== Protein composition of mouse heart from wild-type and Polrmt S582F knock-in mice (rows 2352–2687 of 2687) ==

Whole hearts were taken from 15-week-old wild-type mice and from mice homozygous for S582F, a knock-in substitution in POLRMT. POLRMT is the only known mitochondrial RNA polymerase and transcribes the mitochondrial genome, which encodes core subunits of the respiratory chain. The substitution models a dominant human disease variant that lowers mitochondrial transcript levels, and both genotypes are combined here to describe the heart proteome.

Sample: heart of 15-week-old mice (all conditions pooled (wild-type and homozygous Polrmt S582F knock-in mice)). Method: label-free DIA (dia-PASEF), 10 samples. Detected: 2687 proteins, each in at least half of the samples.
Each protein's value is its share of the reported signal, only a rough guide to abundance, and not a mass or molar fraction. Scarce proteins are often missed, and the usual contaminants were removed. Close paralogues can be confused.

Sorting nexin-27 (Snx27): 12 ppm; Ras-related protein Rab-5B (Rab5b): 12 ppm; Protein BRICK1 (Brk1): 12 ppm; Importin-5 (Ipo5): 12 ppm; Ubiquitin carboxyl-terminal hydrolase 4 (Usp4): 12 ppm; Acyl-coenzyme A synthetase ACSM5, mitochondrial (Acsm5): 12 ppm; Retinol dehydrogenase 13 (Rdh13): 12 ppm; WD40 repeat-containing protein SMU1 (Smu1): 12 ppm; Lupus La protein homolog (Ssb): 12 ppm; Histidine ammonia-lyase (Hal): 12 ppm; DDB1- and CUL4-associated factor 7 (Dcaf7): 12 ppm; Octanoyl-[acyl-carrier-protein]:protein N-octanoyltransferase LIPT2, mitochondrial (Lipt2): 12 ppm; UV excision repair protein RAD23 homolog A (Rad23a): 11 ppm; Filamin-A-interacting protein 1 (Filip1): 11 ppm; F-box only protein 6 (Fbxo6): 11 ppm; Syntaxin-binding protein 1 (Stxbp1): 11 ppm; 116 kDa U5 small nuclear ribonucleoprotein component (Eftud2): 11 ppm; tRNA (guanine(37)-N(1))-methyltransferase (Trmt5): 11 ppm; GTP-binding protein 1 (Gtpbp1): 11 ppm; Dehydrogenase/reductase SDR family member 7C (Dhrs7c): 11 ppm; Signal recognition particle receptor subunit beta (Srprb): 11 ppm; Microtubule-associated protein 1S (Map1s): 11 ppm; Interferon-induced 35 kDa protein homolog (Ifi35): 11 ppm; U5 small nuclear ribonucleoprotein 200 kDa helicase (Snrnp200): 11 ppm.
Apoptotic chromatin condensation inducer in the nucleus (Acin1): 11 ppm; Thioredoxin domain-containing protein 9 (Txndc9): 11 ppm; Alpha-protein kinase 3 (Alpk3): 11 ppm; Ester hydrolase C11orf54 homolog (Q91V76): 11 ppm; Reticulocalbin-2 (Rcn2): 11 ppm; Collagen alpha-2(VI) chain (Col6a2): 11 ppm; Peptidyl-prolyl cis-trans isomerase FKBP8 (Fkbp8): 11 ppm; Chymase (Cma1): 11 ppm; N-alpha-acetyltransferase 15, NatA auxiliary subunit (Naa15): 11 ppm; Nuclear autoantigenic sperm protein (Nasp): 11 ppm; Activated RNA polymerase II transcriptional coactivator p15 (Sub1): 11 ppm; Cullin-associated NEDD8-dissociated protein 1 (Cand1): 11 ppm; Ubiquitin carboxyl-terminal hydrolase 9X (Usp9x): 11 ppm; Urocanate hydratase (Uroc1): 11 ppm; Heterogeneous nuclear ribonucleoprotein U-like protein 1 (Hnrnpul1): 11 ppm; Protein argonaute-2 (Ago2): 11 ppm; Coactosin-like protein (Cotl1): 11 ppm; Methyltransferase-like 26 (Mettl26): 11 ppm; DnaJ homolog subfamily B member 11 (Dnajb11): 11 ppm; 5'(3')-deoxyribonucleotidase, mitochondrial (Nt5m): 11 ppm; SNW domain-containing protein 1 (Snw1): 11 ppm; 5-phosphohydroxy-L-lysine phospho-lyase (Phykpl): 11 ppm; Golgi reassembly-stacking protein 2 (Gorasp2): 11 ppm; Optineurin (Optn): 11 ppm.
Serine dehydratase-like (Sdsl): 11 ppm; Nuclear pore complex protein Nup93 (Nup93): 11 ppm; Tropomodulin-4 (Tmod4): 11 ppm; Oxidoreductase-like domain-containing protein 1 (Oxld1): 11 ppm; FAD synthase (Flad1): 10 ppm; Serine/threonine-protein kinase WNK2 (Wnk2): 10 ppm; Uroporphyrinogen decarboxylase (Urod): 10 ppm; Protein Red (Ik): 10 ppm; Synaptosomal-associated protein 23 (Snap23): 10 ppm; Arf-GAP domain and FG repeat-containing protein 1 (Agfg1): 10 ppm; Microtubule-associated protein 1B (Map1b): 10 ppm; Uncharacterized protein C4orf54 homolog (E0CYV9): 10 ppm; Torsin-1A-interacting protein 1 (Tor1aip1): 10 ppm; Protein PRRC1 (Prrc1): 10 ppm; Zinc finger Ran-binding domain-containing protein 2 (Zranb2): 10 ppm; Peptidyl-prolyl cis-trans isomerase C (Ppic): 10 ppm; WAS/WASL-interacting protein family member 1 (Wipf1): 10 ppm; Calcium/calmodulin-dependent protein kinase type 1 (Camk1): 10 ppm; DDB1- and CUL4-associated factor 11 (Dcaf11): 10 ppm; Interleukin enhancer-binding factor 3 (Ilf3): 10 ppm; Ribonuclease T2-A (Rnaset2a/Rnaset2b): 10 ppm; RAC-alpha serine/threonine-protein kinase (Akt1): 10 ppm; AP-1 complex subunit gamma-1 (Ap1g1): 10 ppm; GRB2-associated-binding protein 1 (Gab1): 10 ppm.
Amine oxidase [flavin-containing] A (Maoa): 9.9 ppm; Mitochondrial fission factor (Mff): 9.9 ppm; Receptor-type tyrosine-protein phosphatase mu (Ptprm): 9.9 ppm; Ubiquitin-like modifier-activating enzyme 5 (Uba5): 9.9 ppm; Integrin beta-1-binding protein 2 (Itgb1bp2): 9.9 ppm; DDB1- and CUL4-associated factor 8 (Dcaf8): 9.9 ppm; Flavin-containing monooxygenase 5 (Fmo5): 9.9 ppm; Microtubule-actin cross-linking factor 1, isoforms 1/2/3/4 (Macf1): 9.9 ppm; Aromatic-L-amino-acid decarboxylase (Ddc): 9.8 ppm; Cx9C motif-containing protein 4 (Cmc4): 9.8 ppm; Integrin alpha-5 (Itga5): 9.8 ppm; ATP-dependent RNA helicase DHX15 (Dhx15): 9.8 ppm; PITH domain-containing protein 1 (Pithd1): 9.8 ppm; Cytosolic iron-sulfur assembly component 3 (Ciao3): 9.8 ppm; Protein bicaudal D homolog 2 (Bicd2): 9.8 ppm; Small ribosomal subunit protein uS10m (Mrps10): 9.7 ppm; Uncharacterized protein C1orf198 homolog (Q8C3W1): 9.7 ppm; V-type proton ATPase subunit H (Atp6v1h): 9.6 ppm; Cytosolic purine 5'-nucleotidase (Nt5c2): 9.6 ppm; Lysosomal alpha-mannosidase (Man2b1): 9.5 ppm; CLIP-associating protein 2 (Clasp2): 9.5 ppm; Protein phosphatase 1G (Ppm1g): 9.5 ppm; Ribosomal protein S6 kinase alpha-3 (Rps6ka3): 9.4 ppm; Protein canopy homolog 3 (Cnpy3): 9.4 ppm.
Complement C1s-1 subcomponent (C1s1): 9.4 ppm; Bifunctional coenzyme A synthase (Coasy): 9.4 ppm; Thyroid hormone receptor-associated protein 3 (Thrap3): 9.3 ppm; Sulfotransferase 1A1 (Sult1a1): 9.3 ppm; cGMP-dependent protein kinase 1 (Prkg1): 9.3 ppm; Small ribosomal subunit protein uS17m (Mrps17): 9.3 ppm; Lipoyl amidotransferase LIPT1, mitochondrial (Lipt1): 9.3 ppm; Tensin-2 (Tns2): 9.2 ppm; Protein phosphatase 1F (Ppm1f): 9.2 ppm; Protein O-GlcNAcase (Oga): 9.2 ppm; Ubiquitin-conjugating enzyme E2 K (Ube2k): 9.2 ppm; Nuclear distribution protein nudE homolog 1 (Nde1/Ndel1): 9.2 ppm; Periplakin (Ppl): 9.1 ppm; Leucine-rich repeat-containing protein 59 (Lrrc59): 9.1 ppm; Putative mitochondrial transporter UCP3 (Ucp3): 9.1 ppm; Dehydrogenase/reductase SDR family member 1 (Dhrs1): 9.1 ppm; NIF3-like protein 1 (Nif3l1): 9 ppm; WD repeat, SAM and U-box domain-containing protein 1 (Wdsub1): 9 ppm; Ras-related protein Rab-8A (Rab8a): 9 ppm; Hsp70-binding protein 1 (Hspbp1): 9 ppm; Exportin-2 (Cse1l): 9 ppm; 5'-AMP-activated protein kinase catalytic subunit alpha-1 (Prkaa1): 9 ppm; TRAF-type zinc finger domain-containing protein 1 (Trafd1): 9 ppm; Septin-10 (Septin10): 9 ppm.
E3 ubiquitin-protein ligase UBR4 (Ubr4): 8.9 ppm; Apolipoprotein B-100 (Apob): 8.9 ppm; Ragulator complex protein LAMTOR2 (Lamtor2): 8.8 ppm; Peroxisomal acyl-coenzyme A oxidase 3 (Acox3): 8.8 ppm; Translation initiation factor eIF2B subunit delta (Eif2b4): 8.8 ppm; Signal transducer and activator of transcription 1 (Stat1): 8.8 ppm; Mannose-1-phosphate guanylyltransferase regulatory subunit alpha (Gmppa): 8.8 ppm; Serine/threonine-protein kinase Nek9 (Nek9): 8.7 ppm; Tetranectin (Clec3b): 8.7 ppm; Phosphoribosyl pyrophosphate synthase-associated protein 1 (Prpsap1): 8.7 ppm; Glutathione S-transferase theta-3 (Gstt3): 8.7 ppm; Myosin light chain 4 (Myl4): 8.6 ppm; Chitinase-like protein 3 (Chil3): 8.6 ppm; Transportin-1 (Tnpo1): 8.6 ppm; Constitutive coactivator of PPAR-gamma-like protein 1 (FAM120A): 8.6 ppm; Rho guanine nucleotide exchange factor 1 (Arhgef1): 8.6 ppm; Sphingosine kinase 2 (Sphk2): 8.6 ppm; Ubiquitin-like modifier-activating enzyme 7 (Uba7): 8.5 ppm; Ran-binding protein 3 (Ranbp3): 8.5 ppm; AMP deaminase 3 (Ampd3): 8.4 ppm; Fibrillin-1 (Fbn1): 8.4 ppm; Septin-4 (Septin4): 8.4 ppm; NADH-ubiquinone oxidoreductase chain 5 (Mtnd5): 8.3 ppm; RWD domain-containing protein 1 (Rwdd1): 8.3 ppm.
Disco-interacting protein 2 homolog A (Dip2a): 8.3 ppm; Insulin-like growth factor-binding protein complex acid labile subunit (Igfals): 8.3 ppm; L-xylulose reductase (Dcxr): 8.3 ppm; Syntaxin-binding protein 3 (Stxbp3): 8.3 ppm; Leiomodin-3 (Lmod3): 8.3 ppm; Peroxidasin homolog (Pxdn): 8.3 ppm; Phosphopantothenate--cysteine ligase (Ppcs): 8.2 ppm; Trans-2,3-enoyl-CoA reductase-like (Tecrl): 8.2 ppm; UBX domain-containing protein 6 (Ubxn6): 8.2 ppm; Intercellular adhesion molecule 1 (Icam1): 8.2 ppm; NADH dehydrogenase (ubiquinone) complex I, assembly factor 6 (Ndufaf6): 8.2 ppm; Enhancer of mRNA-decapping protein 4 (Edc4): 8.2 ppm; Calcium-independent phospholipase A2-gamma (Pnpla8): 8.1 ppm; Phosphatidylinositol 5-phosphate 4-kinase type-2 beta (Pip4k2b): 8.1 ppm; Geranylgeranyl transferase type-2 subunit beta (Rabggtb): 8.1 ppm; ADP-ribosylation factor-like protein 8B (Arl8b): 8.1 ppm; Serrate RNA effector molecule homolog (Srrt): 8.1 ppm; WASH complex subunit 2 (Washc2): 8 ppm; Beta-adrenergic receptor kinase 1 (Grk2): 8 ppm; Spartin (Spart): 8 ppm; U6 snRNA-associated Sm-like protein LSm6 (Lsm6): 8 ppm; Choline/ethanolamine kinase (Chkb): 8 ppm; ATP synthase mitochondrial F1 complex assembly factor 2 (Atpaf2): 8 ppm; DNA topoisomerase 2-beta (Top2b): 7.9 ppm.
N-alpha-acetyltransferase 10 (Naa10): 7.9 ppm; N-acetylated-alpha-linked acidic dipeptidase 2 (Naalad2): 7.9 ppm; DCN1-like protein 1 (Dcun1d1): 7.9 ppm; SH3 and multiple ankyrin repeat domains protein 3 (Shank3): 7.9 ppm; Splicing factor U2AF 35 kDa subunit (U2af1): 7.8 ppm; Nicastrin (Ncstn): 7.8 ppm; Long-chain-fatty-acid--CoA ligase 6 (Acsl6): 7.8 ppm; cAMP-dependent protein kinase catalytic subunit beta (Prkacb): 7.8 ppm; LIM and senescent cell antigen-like-containing domain protein 2 (Lims2): 7.8 ppm; Peroxisomal bifunctional enzyme (Ehhadh): 7.8 ppm; Synapse-associated protein 1 (Syap1): 7.8 ppm; Serine/threonine-protein kinase TAO1 (Taok1): 7.7 ppm; TBC1 domain family member 5 (Tbc1d5): 7.7 ppm; ATP-binding cassette sub-family D member 3 (Abcd3): 7.7 ppm; Thyroid receptor-interacting protein 6 (Trip6): 7.7 ppm; Large ribosomal subunit protein eL20 (Rpl18a): 7.6 ppm; Collagen alpha-2(I) chain (Col1a2): 7.6 ppm; Large ribosomal subunit protein bL34m (Mrpl34): 7.6 ppm; Procathepsin L (Ctsl): 7.5 ppm; Sorting nexin-4 (Snx4): 7.5 ppm; Phosphatidate cytidylyltransferase, mitochondrial (Tamm41): 7.5 ppm; Acidic leucine-rich nuclear phosphoprotein 32 family member E (Anp32e): 7.5 ppm; Glutamine amidotransferase-like class 1 domain-containing protein 1 (Gatd1): 7.5 ppm; CTP synthase 1 (Ctps1): 7.5 ppm.
CLIP-associating protein 1 (Clasp1): 7.5 ppm; Peroxisomal trans-2-enoyl-CoA reductase (Pecr): 7.5 ppm; Dimethyladenosine transferase 2, mitochondrial (Tfb2m): 7.4 ppm; Vitamin K-dependent protein S (Pros1): 7.4 ppm; Vesicular integral-membrane protein VIP36 (Lman2): 7.4 ppm; RUN and FYVE domain-containing protein 1 (Rufy1): 7.4 ppm; Lambda-crystallin homolog (Cryl1): 7.3 ppm; Interleukin enhancer-binding factor 2 (Ilf2): 7.3 ppm; Tyrosine-protein kinase CSK (Csk): 7.2 ppm; SUN domain-containing protein 2 (Sun2): 7.2 ppm; Transmembrane emp24 domain-containing protein 9 (Tmed9): 7.2 ppm; Collagen alpha-1(I) chain (Col1a1): 7.2 ppm; Serine/threonine-protein kinase Nek7 (Nek7): 7.2 ppm; Coiled-coil domain-containing protein 25 (Ccdc25): 7.2 ppm; Acylglycerol kinase, mitochondrial (Agk): 7.2 ppm; Zinc-regulated GTPase metalloprotein activator 1 (Zng1): 7.1 ppm; Glucocorticoid receptor (Nr3c1): 7.1 ppm; SH3 domain-binding glutamic acid-rich-like protein 2 (Sh3bgrl2): 7.1 ppm; Cytochrome c oxidase subunit 7A2-like, mitochondrial (Cox7a2l): 7.1 ppm; Melatonin receptor type 1A (Mtnr1a): 7.1 ppm; Lactotransferrin (Ltf): 6.9 ppm; Dolichyl-diphosphooligosaccharide--protein glycosyltransferase subunit 2 (Rpn2): 6.9 ppm; Cysteine and glycine-rich protein 2 (Csrp2): 6.9 ppm; Coatomer subunit gamma-1 (Copg1): 6.8 ppm.
Protein NEDD1 (Nedd1): 6.8 ppm; ER membrane protein complex subunit 1 (Emc1): 6.8 ppm; DnaJ homolog subfamily C member 3 (Dnajc3): 6.7 ppm; Microsomal triglyceride transfer protein large subunit (Mttp): 6.7 ppm; Phosphorylase b kinase gamma catalytic chain, skeletal muscle/heart isoform (Phkg1): 6.7 ppm; WD repeat-containing protein 37 (Wdr37): 6.7 ppm; 1-acyl-sn-glycerol-3-phosphate acyltransferase gamma (Agpat3): 6.6 ppm; T-cell activation inhibitor, mitochondrial (TCAIM): 6.6 ppm; Kinesin-like protein KIF13A (Kif13a): 6.6 ppm; Chromatin target of PRMT1 protein (Chtop): 6.6 ppm; Protein arginine N-methyltransferase 5 (Prmt5): 6.6 ppm; Nucleolar protein 58 (Nop58): 6.6 ppm; E3 ubiquitin-protein ligase ARIH1 (Arih1): 6.6 ppm; Guanine nucleotide-exchange factor SEC12 (Preb): 6.5 ppm; Lactadherin (Mfge8): 6.5 ppm; LanC-like protein 2 (Lancl2): 6.5 ppm; Galectin-3-binding protein (Lgals3bp): 6.4 ppm; Serine/threonine-protein phosphatase 6 regulatory subunit 2 (Ppp6r2): 6.4 ppm; Calpain-7 (Capn7): 6.4 ppm; FAD-dependent oxidoreductase domain-containing protein 1 (Foxred1): 6.3 ppm; Rap1 GTPase-GDP dissociation stimulator 1 (Rap1gds1): 6.3 ppm; Phenylalanine--tRNA ligase, mitochondrial (Fars2): 6.3 ppm; Nucleolar RNA helicase 2 (Ddx21): 6.2 ppm; LYR motif-containing protein 2 (Lyrm2): 6.2 ppm.
RNA 3'-terminal phosphate cyclase (RtcA): 6.1 ppm; H/ACA ribonucleoprotein complex subunit 2 (Nhp2): 6.1 ppm; Chromodomain-helicase-DNA-binding protein 4 (Chd4): 6.1 ppm; Lys-63-specific deubiquitinase BRCC36 (Brcc3): 6.1 ppm; BAG family molecular chaperone regulator 1 (Bag1): 6.1 ppm; Coiled-coil domain-containing protein 22 (Ccdc22): 6 ppm; Transforming growth factor-beta-induced protein ig-h3 (Tgfbi): 6 ppm; Mitochondrial potassium channel (Ccdc51): 6 ppm; Structural maintenance of chromosomes protein 1A (Smc1a): 5.8 ppm; BRISC complex subunit Abraxas 2 (Abraxas2): 5.8 ppm; Corticosteroid-binding globulin (Serpina6): 5.7 ppm; Phosphorylase b kinase regulatory subunit beta (Phkb): 5.7 ppm; Glutathione S-transferase theta-2 (Gstt2): 5.7 ppm; Leucine-rich repeat-containing protein 20 (Lrrc20): 5.7 ppm; Small ribosomal subunit protein bS16m (Mrps16): 5.7 ppm; Ubiquinol-cytochrome c reductase complex assembly factor 1 (Uqcc1): 5.7 ppm; Gamma-glutamylaminecyclotransferase (Ggact): 5.7 ppm; Signal transducer and activator of transcription 3 (Stat3): 5.6 ppm; Transmembrane emp24 domain-containing protein 4 (Tmed4): 5.6 ppm; Inositol polyphosphate 1-phosphatase (Inpp1): 5.6 ppm; Ras-related protein Rab-33B (Rab33b): 5.5 ppm; Aldehyde oxidase 3 (Aox3): 5.5 ppm; Complement C2 (C2): 5.5 ppm; Keratin, type II cytoskeletal 7 (Krt7): 5.4 ppm.
Pentatricopeptide repeat-containing protein 2, mitochondrial (Ptcd2): 5.4 ppm; Phosphoribosylformylglycinamidine synthase (Pfas): 5.4 ppm; Translation initiation factor IF-3, mitochondrial (Mtif3): 5.3 ppm; Heme oxygenase 2 (Hmox2): 5.3 ppm; SUMO-activating enzyme subunit 2 (Uba2): 5.2 ppm; Ankyrin repeat domain-containing protein 1 (Ankrd1): 5.2 ppm; Secretory carrier-associated membrane protein 3 (Scamp3): 5.2 ppm; DNA-directed RNA polymerase II subunit RPB3 (Polr2c): 5.1 ppm; Disabled homolog 2 (Dab2): 5.1 ppm; Signal recognition particle subunit SRP68 (Srp68): 5.1 ppm; Protein DEK (Dek): 4.9 ppm; Carbonic anhydrase 4 (Ca4): 4.9 ppm; Endoplasmic reticulum membrane protein complex subunit 7 (Emc7): 4.9 ppm; Rho-related GTP-binding protein RhoG (Rhog): 4.9 ppm; Small ribosomal subunit protein mS25 (Mrps25): 4.9 ppm; Target of rapamycin complex subunit LST8 (Mlst8): 4.9 ppm; Cdc42 effector protein 1 (Cdc42ep1): 4.8 ppm; Apoptosis inhibitor 5 (Api5): 4.8 ppm; Protein FAM98B (Fam98b): 4.8 ppm; Large ribosomal subunit protein uL30m (Mrpl30): 4.8 ppm; SWI/SNF complex subunit SMARCC2 (Smarcc2): 4.7 ppm; Prolyl endopeptidase-like (Prepl): 4.6 ppm; Ras-related protein Rab-5A (Rab5a): 4.6 ppm; AP-3 complex subunit mu-1 (Ap3m1): 4.6 ppm.
Phosphatidylinositol-3-phosphatase SAC1 (Sacm1l): 4.5 ppm; U2 snRNP-associated SURP motif-containing protein (U2surp): 4.4 ppm; NADPH--cytochrome P450 reductase (Por): 4.4 ppm; COP9 signalosome complex subunit 7b (Cops7b): 4.4 ppm; Cullin-2 (Cul2): 4.4 ppm; Neutrophil gelatinase-associated lipocalin (Lcn2): 4.3 ppm; ARF GTPase-activating protein GIT2 (Git2): 4.3 ppm; Peptidyl-prolyl cis-trans isomerase E (Ppie): 4.3 ppm; Alpha-centractin (Actr1a): 4.3 ppm; dCTP pyrophosphatase 1 (Dctpp1): 4.3 ppm; Oxysterol-binding protein-related protein 9 (Osbpl9): 4.2 ppm; F-box only protein 22 (Fbxo22): 4.1 ppm; Parvalbumin alpha (Pvalb): 4.1 ppm; Protein arginine N-methyltransferase 1 (Prmt1): 4 ppm; Acyl-coenzyme A thioesterase 8 (Acot8): 4 ppm; Ig heavy chain V region 5-84 (P18525): 3.9 ppm; RNA binding protein fox-1 homolog 2 (Rbfox2): 3.9 ppm; Phosphatidylserine lipase ABHD16A (Abhd16a): 3.7 ppm; Mitochondrial inner membrane protein OXA1L (Oxa1l): 3.7 ppm; SEC14-like protein 2 (Sec14l2): 3.6 ppm; NADH-cytochrome b5 reductase 1 (Cyb5r1): 3.6 ppm; Protein FAM98A (Fam98a): 3.6 ppm; Farnesyl pyrophosphate synthase (Fdps): 3.6 ppm; DnaJ homolog subfamily C member 7 (Dnajc7): 3.4 ppm.
CYFIP-related Rac1 interactor B (Cyrib): 3.4 ppm; Reticulon-4 (Rtn4): 3.4 ppm; Mitochondrial outer membrane protein SLC25A46 (Slc25a46): 3.3 ppm; Coagulation factor V (F5): 3.2 ppm; Alkaline phosphatase, tissue-nonspecific isozyme (Alpl): 3.2 ppm; Transmembrane protein 177 (Tmem177): 3.1 ppm; Beta-galactosidase (Glb1): 3 ppm; RNA-binding protein 20 (Rbm20): 2.9 ppm; Inositol-3-phosphate synthase 1 (Isyna1): 2.9 ppm; Protein C19orf12 homolog (Q8WUR0): 2.8 ppm; Heat shock 70 kDa protein 12A (Hspa12a): 2.8 ppm; Protein mono-ADP-ribosyltransferase PARP12 (Parp12): 2.8 ppm; tRNA N6-adenosine threonylcarbamoyltransferase (Osgep): 2.6 ppm; Translin (Tsn): 2.6 ppm; DIS3-like exonuclease 2 (Dis3l2): 2.6 ppm; Nischarin (Nisch): 2.6 ppm; WD repeat-containing protein 48 (Wdr48): 2.5 ppm; Platelet endothelial cell adhesion molecule (Pecam1): 2.3 ppm; Conserved oligomeric Golgi complex subunit 7 (Cog7): 2.2 ppm; Glycine N-methyltransferase (Gnmt): 2.2 ppm; Probable proline--tRNA ligase, mitochondrial (Pars2): 2 ppm; RAC-beta serine/threonine-protein kinase (Akt2): 1.9 ppm; Guanine nucleotide-binding protein G(o) subunit alpha (Gnao1): 1.8 ppm; Golgi resident protein GCP60 (Acbd3): 1.2 ppm.